Arabidopsis thaliana HOL2, Probable thiol methyltransferase 1

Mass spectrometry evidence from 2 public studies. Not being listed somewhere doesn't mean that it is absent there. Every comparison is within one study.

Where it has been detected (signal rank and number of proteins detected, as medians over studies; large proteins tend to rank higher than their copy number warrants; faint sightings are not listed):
- seedling [rank 3300 of 5800 (1 study)]

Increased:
- carbon starvation vs control with carbon [Arabidopsis thaliana Col-0 plants]: 8.9× (n=4)
- carbon starvation vs control with carbon, in atg5 knockout [Arabidopsis thaliana plants]: 33× (n=4)
- carbon starvation vs control with carbon, in atg7 knockout [Arabidopsis thaliana plants]: 30× (n=4)
- carbon starvation vs control with carbon, in atg8 nine-gene mutant [Arabidopsis thaliana plants]: 14× (n=4)